# TG 16:1_38:4

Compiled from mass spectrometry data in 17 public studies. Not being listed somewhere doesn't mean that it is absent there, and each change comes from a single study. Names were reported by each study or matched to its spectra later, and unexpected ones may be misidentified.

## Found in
* blood plasma (Homo sapiens)	4 studies
* liver (Mus musculus)	2 studies
* blood serum (Homo sapiens)	1 study
* umbilical cord blood plasma (Homo sapiens)	1 study
* MCF-7 cells (Homo sapiens)	1 study
* T-47D cells (Homo sapiens)	1 study
* feces (Homo sapiens)	1 study
* A549 cells (Homo sapiens)	1 study
* T3M4 cells (Homo sapiens)	1 study
* bone marrow-derived macrophages (Mus musculus)	1 study
* liver tumor (Mus musculus)	1 study
* blood plasma (Mus musculus)	1 study
* white adipose tissue (Myotis lucifugus)	1 study
* liver (Rattus norvegicus)	1 study

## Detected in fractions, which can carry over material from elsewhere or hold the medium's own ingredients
* SH-SY5Y cells, endolysosomes (Homo sapiens)	1 study

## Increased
* human A549 lung cancer cells with doxycycline-inducible NRF2 shRNA and rescue construct; doxycycline vs no doxycycline, luciferase construct: 1.5-fold (n=4)
* bone marrow-derived macrophages from male C57BL/6J mice; acetylated LDL preload vs untreated: 9-fold (n=4)
* bone marrow-derived macrophages from male C57BL/6J mice; TLR3 ligand (48 h) vs untreated: 15-fold (n=4)
* bone marrow-derived macrophages from male C57BL/6J mice; TLR4 ligand (48 h) vs untreated: 28-fold (n=4)
* bone marrow-derived macrophages from male C57BL/6J mice; TLR2 ligand (48 h) vs no ligand, both preloaded with acetylated LDL: 2-fold (n=4); this study has 4 more such comparisons
* bone marrow-derived macrophages differentiated in culture from C57BL/6J mice; TLR3 ligand (24 h) vs untreated: 3.3-fold (n=4)
* bone marrow-derived macrophages differentiated in culture from C57BL/6J mice; TLR4 ligand (24 h) vs untreated: 2-fold (n=4)
* bone marrow-derived macrophages differentiated in culture from C57BL/6J mice; TLR3 ligand (48 h) vs untreated: 15-fold (n=4)
* bone marrow-derived macrophages differentiated in culture from C57BL/6J mice; TLR4 ligand (48 h) vs untreated: 7.1-fold (n=4)
* bone marrow-derived macrophages differentiated in culture from C57BL/6J mice; TLR7 ligand (48 h) vs untreated: 2.7-fold (n=4)
* bone marrow-derived macrophages from C57BL/6J mice; TLR3 ligand (48 h) vs untreated: 23-fold (n=4)
* bone marrow-derived macrophages from C57BL/6J mice; TLR4 ligand (48 h) vs untreated: 9.3-fold (n=4)
* bone marrow-derived macrophages from C57BL/6J mice; TLR7 ligand (48 h) vs untreated: 6.3-fold (n=4)
* bone marrow-derived macrophages from C57BL/6J mice; TLR9 ligand (48 h) vs untreated: 2.4-fold (n=4)
* bone marrow-derived macrophages from C57BL/6J mice, IFNAR knockout; interferon-gamma vs untreated, in IFNAR knockout cells: 1.7-fold (n=4)
* bone marrow-derived macrophages from C57BL/6J mice, IFNAR knockout; TLR3 ligand vs untreated, in IFNAR knockout cells: 1.6-fold (n=4)
* bone marrow-derived macrophages from C57BL/6J mice, IFNAR knockout; TLR4 ligand plus interferon-gamma vs untreated, in IFNAR knockout cells: 19-fold (n=4)
* liver of adult male C57BL/6N mice; high fat diet vs control diet, both PBS injected: 6.5-fold (n=4)
* liver of adult male mice; chronic 10% CCl4 vs olive oil control: 2.5-fold (n=6)
* human MCF-7 breast cancer cells; giredestrant (7 days) vs DMSO: 1.8-fold (n=4)
* human MCF-7 breast cancer cells; giredestrant (1 nM, 7 days) vs DMSO: 2.2-fold (n=4)
* human MCF-7 breast cancer cells; palbociclib (200 nM, 7 days) vs DMSO: 1.8-fold (n=4)
* human MCF-7 breast cancer cells; giredestrant plus palbociclib (7 days) vs DMSO: 6.4-fold (n=4)
* human T-47D breast cancer cells; giredestrant (1 nM, 7 days) vs DMSO: 1.5-fold (n=4)
* human T-47D breast cancer cells; giredestrant plus palbociclib (7 days) vs DMSO: 1.8-fold (n=4)

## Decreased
* plasma of mice bearing A375 human melanoma xenografts; long-chain triglyceride ketogenic diet vs control diet: 2.3-fold (n=11)
* plasma of mice bearing A375 human melanoma xenografts; LCT-MCT ketogenic diet vs control diet: 1.9-fold (n=10)
* plasma of mice bearing WM3000 human melanoma xenografts; long-chain triglyceride ketogenic diet vs control diet: 1.8-fold (n=12)